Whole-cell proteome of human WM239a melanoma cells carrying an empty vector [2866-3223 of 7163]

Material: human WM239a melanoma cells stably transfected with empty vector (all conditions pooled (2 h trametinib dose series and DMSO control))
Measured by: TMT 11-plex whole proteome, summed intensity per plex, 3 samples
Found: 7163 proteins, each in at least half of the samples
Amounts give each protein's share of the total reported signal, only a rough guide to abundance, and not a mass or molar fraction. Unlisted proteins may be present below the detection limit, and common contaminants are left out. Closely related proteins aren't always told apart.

Lysophosphatidylcholine acyltransferase 1 (LPCAT1) [Q8NF37]: 28 ppm
Mothers against decapentaplegic homolog 5 (SMAD5/SMAD1) [Q99717]: 28 ppm
Cytosolic Fe-S cluster assembly factor NUBP2 (NUBP2) [Q9Y5Y2]: 28 ppm
Large ribosomal subunit protein uL22m (MRPL22) [Q9NWU5]: 28 ppm
Thioredoxin-related transmembrane protein 4 (TMX4) [Q9H1E5]: 28 ppm
Adenylyl cyclase-associated protein 2 (CAP2) [P40123]: 28 ppm
Targeting protein for Xklp2 (TPX2) [Q9ULW0]: 28 ppm
Iron-responsive element-binding protein 2 (IREB2) [P48200]: 28 ppm
Phosphoribosyl pyrophosphate synthase-associated protein 1 (PRPSAP1) [Q14558]: 28 ppm
Microtubule-associated protein 1 light chain 3 beta 2 (MAP1LC3B2/MAP1LC3B/MAP1LC3A) [A6NCE7]: 28 ppm
NAD(P)H oxidoreductase RTN4IP1, mitochondrial (RTN4IP1) [Q8WWV3]: 28 ppm
Death-associated protein 1 (DAP) [P51397]: 28 ppm
Interleukin-1 receptor accessory protein (IL1RAP) [Q9NPH3]: 28 ppm
Mitochondrial fission factor (MFF) [Q9GZY8]: 28 ppm
Mitochondrial carnitine/acylcarnitine carrier protein (SLC25A20) [O43772]: 28 ppm
Integrator complex subunit 1 (INTS1) [Q8N201]: 28 ppm
Translation initiation factor eIF2B subunit beta (EIF2B2) [P49770]: 28 ppm
SRSF protein kinase 2 (SRPK2) [P78362]: 28 ppm
General transcription factor 3C polypeptide 4 (GTF3C4) [Q9UKN8]: 28 ppm
Exosome complex component RRP40 (EXOSC3) [Q9NQT5]: 28 ppm
Enoyl-CoA delta isomerase 2 (ECI2) [O75521]: 28 ppm
Guanine nucleotide-binding protein-like 3-like protein (GNL3L) [Q9NVN8]: 28 ppm
NBAS subunit of NRZ tethering complex (NBAS) [A2RRP1]: 27 ppm
SWI/SNF-related matrix-associated actin-dependent regulator of chromatin subfamily A containing DEAD/H box 1 (SMARCAD1) [Q9H4L7]: 27 ppm
Histamine N-methyltransferase (HNMT) [P50135]: 27 ppm
FERM domain-containing protein 4A (FRMD4A) [Q9P2Q2]: 27 ppm
Pre-mRNA-splicing factor CWC22 homolog (CWC22) [Q9HCG8]: 27 ppm
Vacuolar protein sorting-associated protein 33B (VPS33B) [Q9H267]: 27 ppm
Protein MAK16 homolog (MAK16) [Q9BXY0]: 27 ppm
SH3 domain-binding protein 4 (SH3BP4) [Q9P0V3]: 27 ppm
Mitochondrial dicarboxylate carrier (SLC25A10) [Q9UBX3]: 27 ppm
Hydroxyacylglutathione hydrolase, mitochondrial (HAGH) [Q16775]: 27 ppm
Ubiquitin-conjugating enzyme E2 Q1 (UBE2Q1) [Q7Z7E8]: 27 ppm
Small ribosomal subunit protein uS17m (MRPS17) [Q9Y2R5]: 27 ppm
ADP-ribosylation factor-binding protein GGA2 (GGA2) [Q9UJY4]: 27 ppm
Ganglioside GM2 activator (GM2A) [P17900]: 27 ppm
Reactive oxygen species modulator 1 (ROMO1) [P60602]: 27 ppm
Hyaluronan mediated motility receptor (HMMR) [O75330]: 27 ppm
Large ribosomal subunit protein mL53 (MRPL53) [Q96EL3]: 27 ppm
Striatin-3 (STRN3) [Q13033]: 27 ppm
Metal cation symporter ZIP14 (SLC39A14) [Q15043]: 27 ppm
Probable helicase with zinc finger domain (HELZ) [P42694]: 27 ppm
Peroxisomal biogenesis factor 19 (PEX19) [P40855]: 27 ppm
TATA element modulatory factor (TMF1) [P82094]: 27 ppm
Endoglin (ENG) [P17813]: 27 ppm
Splicing factor 3B subunit 4 (SF3B4) [Q15427]: 27 ppm
Protein kinase C and casein kinase substrate in neurons protein 3 (PACSIN3) [Q9UKS6]: 27 ppm
SURP and G-patch domain-containing protein 2 (SUGP2) [Q8IX01]: 27 ppm
G2/mitotic-specific cyclin-B1 (CCNB1) [P14635]: 27 ppm
Mitogen-activated protein kinase kinase kinase kinase 4 (MAP4K4) [O95819]: 27 ppm
Serine/arginine repetitive matrix protein 1 (SRRM1) [Q8IYB3]: 27 ppm
P2X purinoceptor 7 (P2RX7) [Q99572]: 27 ppm
Palmitoyltransferase ZDHHC20 (ZDHHC20) [Q5W0Z9]: 27 ppm
Short/branched chain specific acyl-CoA dehydrogenase, mitochondrial (ACADSB) [P45954]: 27 ppm
Ubiquitin-like modifier-activating enzyme 5 (UBA5) [Q9GZZ9]: 27 ppm
F-box only protein 7 (FBXO7) [Q9Y3I1]: 27 ppm
Lipase maturation factor 2 (LMF2) [Q9BU23]: 27 ppm
General transcription and DNA repair factor IIH helicase subunit XPD (ERCC2) [P18074]: 27 ppm
Autophagy-related protein 16-1 (ATG16L1) [Q676U5]: 27 ppm
Probable U3 small nucleolar RNA-associated protein 11 (UTP11) [Q9Y3A2]: 27 ppm
UPF0696 protein C11orf68 (C11orf68) [Q9H3H3]: 27 ppm
[F-actin]-monooxygenase MICAL3 (MICAL3) [Q7RTP6]: 27 ppm
NHL repeat-containing protein 2 (NHLRC2) [Q8NBF2]: 27 ppm
AT-rich interactive domain-containing protein 4A (ARID4A) [P29374]: 27 ppm, detected in 2 of 3
Tyrosinase (TYR) [P14679]: 27 ppm
Zinc transporter SLC39A7 (SLC39A7) [Q92504]: 27 ppm
NADH dehydrogenase [ubiquinone] iron-sulfur protein 5 (NDUFS5) [O43920]: 27 ppm
Deoxynucleotidyltransferase terminal-interacting protein 2 (DNTTIP2) [Q5QJE6]: 27 ppm
E3 ubiquitin-protein ligase ZNF598 (ZNF598) [Q86UK7]: 27 ppm
Tyrosine-protein phosphatase non-receptor type substrate 1 (SIRPA/SIRPB1) [P78324]: 27 ppm
Ras-related protein Ral-B (RALB) [P11234]: 27 ppm
Methyl-CpG-binding domain protein 1 (MBD1) [Q9UIS9]: 27 ppm
Protein misato homolog 1 (MSTO1) [Q9BUK6]: 27 ppm
N(6)-adenosine-methyltransferase catalytic subunit METTL3 (METTL3) [Q86U44]: 27 ppm
Zinc transporter ZIP10 (SLC39A10) [Q9ULF5]: 27 ppm
Actin-histidine N-methyltransferase (SETD3) [Q86TU7]: 27 ppm
HLA class I histocompatibility antigen, A alpha chain (HLA-A) [P04439]: 27 ppm
Serine/threonine-protein phosphatase 4 regulatory subunit 3B (PPP4R3B) [Q5MIZ7]: 27 ppm
Protein TASOR (TASOR) [Q9UK61]: 27 ppm
Cytochrome b5 type B (CYB5B) [O43169]: 27 ppm
Large ribosomal subunit protein mL62 (MRPL58) [Q14197]: 27 ppm
Nidogen-1 (NID1) [P14543]: 27 ppm
Steroid receptor RNA activator 1 (SRA1) [Q9HD15]: 27 ppm
Large ribosomal subunit protein mL66 (MRPS18A) [Q9NVS2]: 26 ppm
Ran-binding protein 9 (RANBP9) [Q96S59]: 26 ppm
18S rRNA (guanine-N(7))-methyltransferase (BUD23) [O43709]: 26 ppm
Cell surface hyaluronidase CEMIP2 (CEMIP2) [Q9UHN6]: 26 ppm
E3 ubiquitin-protein ligase DTX3L (DTX3L) [Q8TDB6]: 26 ppm
tRNA N6-adenosine threonylcarbamoyltransferase (OSGEP) [Q9NPF4]: 26 ppm
Zinc finger protein ubi-d4 (DPF2) [Q92785]: 26 ppm
Cytochrome b5 (CYB5A) [P00167]: 26 ppm
Delta-aminolevulinic acid dehydratase (ALAD) [P13716]: 26 ppm
Shootin-1 (SHTN1) [A0MZ66]: 26 ppm
UPF0489 protein C5orf22 (C5orf22) [Q49AR2]: 26 ppm
ADP-dependent glucokinase (ADPGK) [Q9BRR6]: 26 ppm
YTH domain-containing protein 1 (YTHDC1) [Q96MU7]: 26 ppm
Chitobiosyldiphosphodolichol beta-mannosyltransferase (ALG1) [Q9BT22]: 26 ppm
2-hydroxyacyl-CoA lyase 1 (HACL1) [Q9UJ83]: 26 ppm
Cullin-2 (CUL2) [Q13617]: 26 ppm
Cytochrome P450 20A1 (CYP20A1) [Q6UW02]: 26 ppm
NADH dehydrogenase [ubiquinone] 1 beta subcomplex subunit 3 (NDUFB3) [O43676]: 26 ppm
Ras-related protein Rab-23 (RAB23) [Q9ULC3]: 26 ppm
Pre-mRNA cleavage complex 2 protein Pcf11 (PCF11) [O94913]: 26 ppm
Trinucleotide repeat-containing gene 6B protein (TNRC6B) [Q9UPQ9]: 26 ppm
Tether containing UBX domain for GLUT4 (ASPSCR1) [Q9BZE9]: 26 ppm
Replication termination factor 2 (RTF2) [Q9BY42]: 26 ppm
Collagen alpha-1(VI) chain (COL6A1) [P12109]: 26 ppm
Polyglutamine-binding protein 1 (PQBP1) [O60828]: 26 ppm
MICOS complex subunit MIC26 (APOO) [Q9BUR5]: 26 ppm
Probable ATP-dependent RNA helicase DDX20 (DDX20) [Q9UHI6]: 26 ppm
E3 ubiquitin-protein ligase Midline-1 (MID1) [O15344]: 26 ppm
Elongator complex protein 3 (ELP3) [Q9H9T3]: 26 ppm
DNA-directed RNA polymerase II subunit RPB11-a (POLR2J/POLR2J3/POLR2J2) [P52435]: 26 ppm
RNA-binding protein PNO1 (PNO1) [Q9NRX1]: 26 ppm
Leucine zipper transcription factor-like protein 1 (LZTFL1) [Q9NQ48]: 26 ppm
Eukaryotic translation initiation factor 2D (EIF2D) [P41214]: 26 ppm
CCR4-NOT transcription complex subunit 9 (CNOT9) [Q92600]: 26 ppm
Ubiquitin-like modifier-activating enzyme ATG7 (ATG7) [O95352]: 26 ppm
Probable cytosolic iron-sulfur protein assembly protein CIAO1 (CIAO1) [O76071]: 26 ppm
Integrin-linked kinase-associated serine/threonine phosphatase 2C (ILKAP) [Q9H0C8]: 26 ppm
KH domain-containing, RNA-binding, signal transduction-associated protein 3 (KHDRBS3) [O75525]: 26 ppm
Acetyl-coenzyme A synthetase 2-like, mitochondrial (ACSS1) [Q9NUB1]: 26 ppm
GRIP and coiled-coil domain-containing protein 1 (GCC1) [Q96CN9]: 26 ppm
Small ribosomal subunit protein uS10m (MRPS10) [P82664]: 26 ppm
Synaptosomal-associated protein 29 (SNAP29) [O95721]: 26 ppm
Lysophosphatidylserine lipase ABHD12 (ABHD12) [Q8N2K0]: 26 ppm
Neurogenic locus notch homolog protein 2 (NOTCH2) [Q04721]: 26 ppm
Prolyl endopeptidase FAP (FAP) [Q12884]: 26 ppm
Small ribosomal subunit protein uS12m (MRPS12) [O15235]: 26 ppm
Ras-related GTP-binding protein C (RRAGC) [Q9HB90]: 26 ppm
Ribosomal protein S6 kinase alpha-1 (RPS6KA1) [Q15418]: 26 ppm
Protein O-glucosyltransferase 1 (POGLUT1) [Q8NBL1]: 26 ppm
DnaJ homolog subfamily C member 11 (DNAJC11) [Q9NVH1]: 26 ppm
Striatin-interacting protein 1 (STRIP1) [Q5VSL9]: 26 ppm
Armadillo repeat-containing protein 10 (ARMC10) [Q8N2F6]: 25 ppm
Cell division cycle protein 27 homolog (CDC27) [P30260]: 25 ppm
Hydroxymethylglutaryl-CoA lyase, mitochondrial (HMGCL) [P35914]: 25 ppm
Protein OS-9 (OS9) [Q13438]: 25 ppm
Ubiquitin-conjugating enzyme E2 G1 (UBE2G1) [P62253]: 25 ppm
WD repeat-containing protein 81 (WDR81) [Q562E7]: 25 ppm
Methionine synthase reductase (MTRR) [Q9UBK8]: 25 ppm
Methylthioribulose-1-phosphate dehydratase (APIP) [Q96GX9]: 25 ppm
Vacuolar-sorting protein SNF8 (SNF8) [Q96H20]: 25 ppm
General transcription factor 3C polypeptide 3 (GTF3C3) [Q9Y5Q9]: 25 ppm
Sorting nexin-27 (SNX27) [Q96L92]: 25 ppm
Corrinoid adenosyltransferase MMAB (MMAB) [Q96EY8]: 25 ppm
Exosome complex component RRP43 (EXOSC8) [Q96B26]: 25 ppm
CREB-binding protein (CREBBP) [Q92793]: 25 ppm
EKC/KEOPS complex subunit TP53RK (TP53RK) [Q96S44]: 25 ppm
Retinoblastoma-binding protein 5 (RBBP5) [Q15291]: 25 ppm
Protein GOLM2 (GOLM2) [Q6P4E1]: 25 ppm
Small ribosomal subunit protein uS11m (MRPS11) [P82912]: 25 ppm
Vacuolar protein sorting-associated protein 11 homolog (VPS11) [Q9H270]: 25 ppm
GMP reductase 2 (GMPR2) [Q9P2T1]: 25 ppm
Probable RNA-binding protein 19 (RBM19) [Q9Y4C8]: 25 ppm
Mortality factor 4-like protein 1 (MORF4L1) [Q9UBU8]: 25 ppm
Protein NDRG3 (NDRG3) [Q9UGV2]: 25 ppm
Tetratricopeptide repeat protein 19, mitochondrial (TTC19) [Q6DKK2]: 25 ppm
Beta-arrestin-1 (ARRB1) [P49407]: 25 ppm
Derlin-1 (DERL1) [Q9BUN8]: 25 ppm
Phosphatidylinositol 3-kinase catalytic subunit type 3 (PIK3C3) [Q8NEB9]: 25 ppm
Polyadenylate-binding protein-interacting protein 2 (PAIP2) [Q9BPZ3]: 25 ppm
Solute carrier family 12 member 4 (SLC12A4) [Q9UP95]: 25 ppm
Microtubule cross-linking factor 2 (MTCL2) [O94964]: 25 ppm
E3 ubiquitin-protein ligase MYCBP2 (MYCBP2) [O75592]: 25 ppm
Mitochondrial import inner membrane translocase subunit TIM14 (DNAJC19) [Q96DA6]: 25 ppm
Transcription initiation factor IIE subunit beta (GTF2E2) [P29084]: 25 ppm
Serine/threonine-protein phosphatase 2A 56 kDa regulatory subunit gamma isoform (PPP2R5C) [Q13362]: 25 ppm
PITH domain-containing protein 1 (PITHD1) [Q9GZP4]: 25 ppm
Pre-mRNA-processing factor 17 (CDC40) [O60508]: 25 ppm
Bcl-2-binding component 3, isoforms 1/2 (BBC3) [Q9BXH1]: 25 ppm
Protein polybromo-1 (PBRM1) [Q86U86]: 25 ppm
Large ribosomal subunit protein uL23m (MRPL23) [Q16540]: 25 ppm
Beta-2-syntrophin (SNTB2) [Q13425]: 25 ppm
Serine/threonine-protein phosphatase 4 regulatory subunit 1 (PPP4R1) [Q8TF05]: 25 ppm
Protein FAM162A (FAM162A) [Q96A26]: 25 ppm
Oxysterol-binding protein-related protein 3 (OSBPL3) [Q9H4L5]: 25 ppm
WW domain-containing transcription regulator protein 1 (WWTR1) [Q9GZV5]: 25 ppm
Oxaloacetate tautomerase FAHD2A, mitochondrial (FAHD2A/FAHD2B) [Q96GK7]: 25 ppm
Transcriptional repressor protein YY1 (YY1) [P25490]: 25 ppm
Pyridoxine-5'-phosphate oxidase (PNPO) [Q9NVS9]: 25 ppm
Pre-mRNA-splicing factor 38B (PRPF38B) [Q5VTL8]: 25 ppm
Isochorismatase domain-containing protein 1 (ISOC1) [Q96CN7]: 25 ppm
Thymidine kinase, cytosolic (TK1) [P04183]: 25 ppm
Sorting nexin-4 (SNX4) [O95219]: 25 ppm
Lysyl oxidase homolog 2 (LOXL2) [Q9Y4K0]: 25 ppm
Aladin (AAAS) [Q9NRG9]: 25 ppm
WD repeat-containing protein 46 (WDR46) [O15213]: 25 ppm
NADH dehydrogenase [ubiquinone] 1 alpha subcomplex assembly factor 3 (NDUFAF3) [Q9BU61]: 25 ppm
Tetraspanin-3 (TSPAN3) [O60637]: 25 ppm
Protein diaphanous homolog 2 (DIAPH2) [O60879]: 24 ppm
Peptidyl-prolyl cis-trans isomerase FKBP11 (FKBP11) [Q9NYL4]: 24 ppm
ADP-ribosylhydrolase ARH3 (ADPRS) [Q9NX46]: 24 ppm
GDP-fucose protein O-fucosyltransferase 2 (POFUT2) [Q9Y2G5]: 24 ppm
Cell division cycle protein 23 homolog (CDC23) [Q9UJX2]: 24 ppm
Brefeldin A-inhibited guanine nucleotide-exchange protein 1 (ARFGEF1) [Q9Y6D6]: 24 ppm
Egl nine homolog 1 (EGLN1) [Q9GZT9]: 24 ppm
p21-activated protein kinase-interacting protein 1 (PAK1IP1) [Q9NWT1]: 24 ppm
Transcriptional repressor CTCF (CTCF) [P49711]: 24 ppm
Dihydroorotate dehydrogenase (quinone), mitochondrial (DHODH) [Q02127]: 24 ppm
Autophagy protein 5 (ATG5) [Q9H1Y0]: 24 ppm
HCLS1-binding protein 3 (HS1BP3) [Q53T59]: 24 ppm
Protein sel-1 homolog 1 (SEL1L) [Q9UBV2]: 24 ppm
Tight junction protein 2 (TJP2) [Q9UDY2]: 24 ppm
Intraflagellar transport protein 25 homolog (IFT25) [Q9Y547]: 24 ppm
Exosome complex component RRP41 (EXOSC4) [Q9NPD3]: 24 ppm
Nuclear distribution protein nudE homolog 1 (NDE1) [Q9NXR1]: 24 ppm
Rab-like protein 6 (RABL6) [Q3YEC7]: 24 ppm
Regulator of nonsense transcripts 3B (UPF3B) [Q9BZI7]: 24 ppm
E3 ubiquitin-protein ligase UBR1 (UBR1) [Q8IWV7]: 24 ppm
Protein argonaute-2 (AGO2) [Q9UKV8]: 24 ppm
Rac GTPase-activating protein 1 (RACGAP1) [Q9H0H5]: 24 ppm
Proto-oncogene tyrosine-protein kinase Src (SRC) [P12931]: 24 ppm
Prolyl 3-hydroxylase OGFOD1 (OGFOD1) [Q8N543]: 24 ppm
Acetoacetyl-CoA synthetase (AACS) [Q86V21]: 24 ppm
CTP synthase 2 (CTPS2) [Q9NRF8]: 24 ppm
DNA-directed RNA polymerase I subunit RPA49 (POLR1E) [Q9GZS1]: 24 ppm
Chaperone Ric-8A (RIC8A) [Q9NPQ8]: 24 ppm
Transmembrane and ubiquitin-like domain-containing protein 1 (TMUB1) [Q9BVT8]: 24 ppm
Vesicle transport protein SEC20 (BNIP1) [Q12981]: 24 ppm
Sperm-associated antigen 5 (SPAG5) [Q96R06]: 24 ppm
DCN1-like protein 5 (DCUN1D5) [Q9BTE7]: 24 ppm
Signal transducing adapter molecule 1 (STAM) [Q92783]: 24 ppm
Cytospin-B (SPECC1) [Q5M775]: 24 ppm
Erbin (ERBIN) [Q96RT1]: 24 ppm
La-related protein 4B (LARP4B) [Q92615]: 24 ppm
Arf-GAP with SH3 domain, ANK repeat and PH domain-containing protein 1 (ASAP1) [Q9ULH1]: 24 ppm
Migration and invasion enhancer 1 (MIEN1) [Q9BRT3]: 24 ppm
Protein Dr1 (DR1) [Q01658]: 24 ppm
Glutaredoxin-related protein 5, mitochondrial (GLRX5) [Q86SX6]: 24 ppm
Large ribosomal subunit protein bL27m (MRPL27) [Q9P0M9]: 24 ppm
Galactosylgalactosylxylosylprotein 3-beta-glucuronosyltransferase 3 (B3GAT3) [O94766]: 24 ppm
Transcriptional coactivator YAP1 (YAP1) [P46937]: 24 ppm
Tuftelin-interacting protein 11 (TFIP11) [Q9UBB9]: 24 ppm
Methyl-CpG-binding protein 2 (MECP2) [P51608]: 24 ppm
Serine/threonine-protein kinase N2 (PKN2) [Q16513]: 24 ppm
ER membrane protein complex subunit 4 (EMC4) [Q5J8M3]: 24 ppm
Ataxin-2 (ATXN2) [Q99700]: 24 ppm
Cohesin subunit SA-1 (STAG1) [Q8WVM7]: 24 ppm
Alpha-N-acetylglucosaminidase (NAGLU) [P54802]: 24 ppm
Ubiquitin-conjugating enzyme E2 C (UBE2C) [O00762]: 24 ppm
Neural cell adhesion molecule 1 (NCAM1) [P13591]: 24 ppm
Proteasome assembly chaperone 2 (PSMG2) [Q969U7]: 24 ppm
Ras and Rab interactor 1 (RIN1) [Q13671]: 24 ppm
Proteasome assembly chaperone 1 (PSMG1) [O95456]: 24 ppm
LIM and calponin homology domains-containing protein 1 (LIMCH1) [Q9UPQ0]: 24 ppm
Golgi SNAP receptor complex member 2 (GOSR2) [O14653]: 23 ppm
Selenoprotein H (SELENOH) [Q8IZQ5]: 23 ppm
Putative E3 ubiquitin-protein ligase UBR7 (UBR7) [Q8N806]: 23 ppm
Tumor protein D52 (TPD52) [P55327]: 23 ppm
Queuosine 5'-phosphate N-glycosylase/hydrolase (QNG1) [Q5T6V5]: 23 ppm
TSC22 domain family protein 4 (TSC22D4) [Q9Y3Q8]: 23 ppm
DNA-binding protein SATB2 (SATB2) [Q9UPW6]: 23 ppm
Testis-expressed protein 264 (TEX264) [Q9Y6I9]: 23 ppm
Sialidase-1 (NEU1) [Q99519]: 23 ppm
Xylulose kinase (XYLB) [O75191]: 23 ppm
Protein lin-28 homolog B (LIN28B) [Q6ZN17]: 23 ppm
DNA-directed RNA polymerases I, II, and III subunit RPABC3 (POLR2H) [P52434]: 23 ppm
LIM domain-containing protein 1 (LIMD1) [Q9UGP4]: 23 ppm
Glutamyl-tRNA(Gln) amidotransferase subunit B, mitochondrial (GATB) [O75879]: 23 ppm
Phosphatidylinositol 5-phosphate 4-kinase type-2 beta (PIP4K2B) [P78356]: 23 ppm
E3 ubiquitin-protein ligase RING2 (RNF2) [Q99496]: 23 ppm
Heat shock 70 kDa protein 14 (HSPA14) [Q0VDF9]: 23 ppm
NF-kappa-B essential modulator (IKBKG) [Q9Y6K9]: 23 ppm
Pogo transposable element with ZNF domain (POGZ) [Q7Z3K3]: 23 ppm
Cysteine protease ATG4B (ATG4B) [Q9Y4P1]: 23 ppm
Exosome complex component RRP45 (EXOSC9) [Q06265]: 23 ppm
Phosphorylated adapter RNA export protein (PHAX) [Q9H814]: 23 ppm
Phospholipase DDHD1 (DDHD1) [Q8NEL9]: 23 ppm
Proton-coupled zinc antiporter SLC30A1 (SLC30A1) [Q9Y6M5]: 23 ppm
2'-5'-oligoadenylate synthase 3 (OAS3) [Q9Y6K5]: 23 ppm
Cysteine and glycine-rich protein 2 (CSRP2) [Q16527]: 23 ppm
Adenylate kinase isoenzyme 6 (AK6) [Q9Y3D8]: 23 ppm
Cytochrome c oxidase assembly factor 6 homolog (COA6) [Q5JTJ3]: 23 ppm
Guanine nucleotide-binding protein G(I)/G(S)/G(O) subunit gamma-5 (GNG5) [P63218]: 23 ppm
Protein C10 (C12orf57) [Q99622]: 23 ppm
Epithelial membrane protein 3 (EMP3) [P54852]: 23 ppm
Inhibitor of nuclear factor kappa-B kinase subunit beta (IKBKB) [O14920]: 23 ppm
RAB11-binding protein RELCH (RELCH) [Q9P260]: 23 ppm
Perilipin-2 (PLIN2) [Q99541]: 23 ppm
Mitogen-activated protein kinase 3 (MAPK3) [P27361]: 23 ppm
Carboxypeptidase Q (CPQ) [Q9Y646]: 23 ppm
Tissue alpha-L-fucosidase (FUCA1) [P04066]: 23 ppm
Phosphatidylinositol 3-kinase regulatory subunit alpha (PIK3R1) [P27986]: 23 ppm
DnaJ homolog subfamily B member 2 (DNAJB2) [P25686]: 23 ppm
Kinesin-like protein KIF11 (KIF11) [P52732]: 23 ppm
Ubiquinol-cytochrome c reductase complex assembly factor 2 (UQCC2) [Q9BRT2]: 23 ppm
Golgi to ER traffic protein 4 homolog (GET4) [Q7L5D6]: 23 ppm
Vacuolar ATPase assembly protein VMA22 (VMA22) [Q96NT0]: 23 ppm
Protein PAXX (PAXX) [Q9BUH6]: 23 ppm
Large ribosomal subunit protein uL30m (MRPL30) [Q8TCC3]: 23 ppm
Methionine--tRNA ligase, mitochondrial (MARS2) [Q96GW9]: 23 ppm
Ketosamine-3-kinase (FN3KRP) [Q9HA64]: 23 ppm
Apoptosis-associated speck-like protein containing a CARD (PYCARD) [Q9ULZ3]: 23 ppm
Sulfiredoxin-1 (SRXN1) [Q9BYN0]: 23 ppm
Chromosome alignment-maintaining phosphoprotein 1 (CHAMP1) [Q96JM3]: 23 ppm
UBX domain-containing protein 7 (UBXN7) [O94888]: 23 ppm
Serum response factor-binding protein 1 (SRFBP1) [Q8NEF9]: 23 ppm
Peroxiredoxin-like 2A (PRXL2A) [Q9BRX8]: 22 ppm
Protein Smaug homolog 1 (SAMD4A) [Q9UPU9]: 22 ppm
E3 ubiquitin-protein ligase TRIM4 (TRIM4) [Q9C037]: 22 ppm
Neural cell adhesion molecule L1 (L1CAM) [P32004]: 22 ppm
Kinesin light chain 2 (KLC2) [Q9H0B6]: 22 ppm
Secretory carrier-associated membrane protein 4 (SCAMP4) [Q969E2]: 22 ppm
Insulin-like growth factor-binding protein 5 (IGFBP5) [P24593]: 22 ppm
Thioredoxin reductase 2, mitochondrial (TXNRD2) [Q9NNW7]: 22 ppm
General transcription factor IIE subunit 1 (GTF2E1) [P29083]: 22 ppm
Actin-binding protein WASF2 (WASF2) [Q9Y6W5]: 22 ppm
E3 ubiquitin-protein ligase TRIM32 (TRIM32) [Q13049]: 22 ppm
WD repeat-containing protein 44 (WDR44) [Q5JSH3]: 22 ppm
Dehydrogenase/reductase SDR family member 4 (DHRS4) [Q9BTZ2]: 22 ppm
Spliceosome-associated protein CWC27 homolog (CWC27) [Q6UX04]: 22 ppm
GA-binding protein alpha chain (GABPA) [Q06546]: 22 ppm
GTP-binding protein 1 (GTPBP1) [O00178]: 22 ppm
V-type proton ATPase 116 kDa subunit a 3 (TCIRG1) [Q13488]: 22 ppm
Leucyl-cystinyl aminopeptidase (LNPEP) [Q9UIQ6]: 22 ppm
Protein SCO2 homolog, mitochondrial (SCO2) [O43819]: 22 ppm
Transmembrane 9 superfamily member 1 (TM9SF1) [O15321]: 22 ppm
Glutaredoxin-1 (GLRX) [P35754]: 22 ppm
Charged multivesicular body protein 5 (CHMP5) [Q9NZZ3]: 22 ppm
TGF-beta-activated kinase 1 and MAP3K7-binding protein 1 (TAB1) [Q15750]: 22 ppm
Regulator of nonsense transcripts 2 (UPF2) [Q9HAU5]: 22 ppm
ADP-ribose glycohydrolase MACROD1 (MACROD1) [Q9BQ69]: 22 ppm
Methyl-CpG-binding domain protein 2 (MBD2) [Q9UBB5]: 22 ppm
Glucosamine 6-phosphate N-acetyltransferase (GNPNAT1) [Q96EK6]: 22 ppm
Large ribosomal subunit protein mL46 (MRPL46) [Q9H2W6]: 22 ppm
Zinc finger FYVE domain-containing protein 16 (ZFYVE16) [Q7Z3T8]: 22 ppm
Esterase OVCA2 (OVCA2) [Q8WZ82]: 22 ppm
Mitochondrial intermembrane space import and assembly protein 40 (CHCHD4) [Q8N4Q1]: 22 ppm
Nucleolar pre-ribosomal-associated protein 1 (URB1) [O60287]: 22 ppm
Tetratricopeptide repeat protein 4 (TTC4) [O95801]: 22 ppm
Serine/threonine-protein kinase PAK 4 (PAK4) [O96013]: 22 ppm
CCN family member 2 (CCN2) [P29279]: 22 ppm
N-terminal Xaa-Pro-Lys N-methyltransferase 1 (NTMT1) [Q9BV86]: 22 ppm
V-type proton ATPase 116 kDa subunit a 2 (ATP6V0A2) [Q9Y487]: 22 ppm
Cytokine-like nuclear factor N-PAC (GLYR1) [Q49A26]: 22 ppm
Large ribosomal subunit protein uL14m (MRPL14) [Q6P1L8]: 22 ppm
Syntaxin-4 (STX4) [Q12846]: 22 ppm
Survival motor neuron protein (SMN1) [Q16637]: 22 ppm
Protein YIPF5 (YIPF5) [Q969M3]: 22 ppm
Zinc finger ZZ-type and EF-hand domain-containing protein 1 (ZZEF1) [O43149]: 22 ppm
Guanylate kinase (GUK1) [Q16774]: 22 ppm
Disco-interacting protein 2 homolog B (DIP2B) [Q9P265]: 22 ppm
Translational activator of cytochrome c oxidase 1 (TACO1) [Q9BSH4]: 22 ppm
SR-related and CTD-associated factor 4 (SCAF4) [O95104]: 22 ppm
Isoamyl acetate-hydrolyzing esterase 1 homolog (IAH1) [Q2TAA2]: 22 ppm
Kinesin-like protein KIF2C (KIF2C) [Q99661]: 22 ppm
Conserved oligomeric Golgi complex subunit 6 (COG6) [Q9Y2V7]: 22 ppm
U3 small nucleolar ribonucleoprotein protein IMP3 (IMP3) [Q9NV31]: 22 ppm
DNA polymerase delta subunit 3 (POLD3) [Q15054]: 22 ppm
NADH dehydrogenase [ubiquinone] 1 beta subcomplex subunit 6 (NDUFB6) [O95139]: 22 ppm
Large ribosomal subunit protein mL41 (MRPL41) [Q8IXM3]: 22 ppm
SLC35A4 upstream open reading frame protein (SLC35A4) [L0R6Q1]: 22 ppm
Kinesin-like protein KIF3A (KIF3A) [Q9Y496]: 22 ppm
TATA-binding protein-associated factor 172 (BTAF1) [O14981]: 21 ppm
TBC1 domain family member 23 (TBC1D23) [Q9NUY8]: 21 ppm
Chromobox protein homolog 1 (CBX1) [P83916]: 21 ppm
Rho guanine nucleotide exchange factor 12 (ARHGEF12) [Q9NZN5]: 21 ppm